Sus scrofa TMEM177 Transmembrane protein 177

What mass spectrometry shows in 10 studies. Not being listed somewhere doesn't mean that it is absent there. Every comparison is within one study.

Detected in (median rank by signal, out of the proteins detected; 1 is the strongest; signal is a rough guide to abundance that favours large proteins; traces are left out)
heart | #1100 of 2400 (1 study)
right ventricle | #1800 of 5000 (1 study)
heart left ventricle | #1300 of 2400 (2 studies, 680 to 1900)
left ventricle | #2000 of 5000 (1 study)
duodenum | #1700 of 3500 (1 study)
cecum | #1800 of 3500 (1 study)
right atrium | #2300 of 5200 (1 study)
longissimus dorsi muscle | #2300 of 5100 (1 study)
left atrium | #2500 of 5200 (1 study)
pancreatic ductal organoids | #3500 of 8300 (1 study)
proximal colon | #2300 of 3500 (1 study)
caudate nucleus | #3000 of 5100 (1 study)
pancreas | #3800 of 6500 (2 studies, 3200 to 4300)

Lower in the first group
6 months vs 0 months old, large-body Lijiang pigs, in longissimus dorsi muscle of large-body Lijiang pigs: 2.5-fold (n=3)
6 months vs 0 months old, small-body Lijiang pigs, in longissimus dorsi muscle of small-body Lijiang pigs: 3-fold (n=3)